# Felis catus Acidic leucine-rich nuclear phosphoprotein 32 family member (ANP32A) [A0A2I2UW24]

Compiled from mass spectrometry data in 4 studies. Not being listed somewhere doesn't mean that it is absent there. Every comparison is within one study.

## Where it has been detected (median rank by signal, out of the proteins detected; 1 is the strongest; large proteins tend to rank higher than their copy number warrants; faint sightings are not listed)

- oocytes	#430 of 3200 (1 study)
- renal medulla	#560 of 2400 (1 study)
- renal cortex	#630 of 2600 (1 study)
- brain	#700 of 1300 (1 study)
- connective tissue	#850 of 1800 (1 study)
- skeletal muscle	#1300 of 2100 (1 study)